**RPL11 Large ribosomal subunit protein uL5, Gallus gallus**

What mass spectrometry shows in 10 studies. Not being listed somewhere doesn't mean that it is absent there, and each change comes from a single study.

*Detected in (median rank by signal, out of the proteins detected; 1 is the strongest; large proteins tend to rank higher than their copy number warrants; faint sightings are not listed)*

- midbrain | #41 of 5800 (1 study)
- skeletal muscle | #33 of 1000 (1 study)
- chondrogenic micromass culture | #130 of 5900 (1 study)
- DT40 cells | #160 of 5100 (2 studies, 160 to 170)
- brain | #200 of 6300 (1 study)
- liver | #170 of 3300 (2 studies, 62 to 280)
- embryonic fibroblasts | #450 of 2300 (1 study)
- breast muscle | #410 of 1300 (1 study)
- bursa of Fabricius (Gallus gallus with Reticuloendotheliosis virus) | #1100 of 5600 (1 study)

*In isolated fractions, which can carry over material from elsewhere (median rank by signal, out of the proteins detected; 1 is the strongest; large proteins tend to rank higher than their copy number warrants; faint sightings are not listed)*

- DT40 cells, chromatin | #280 of 4200 (1 study)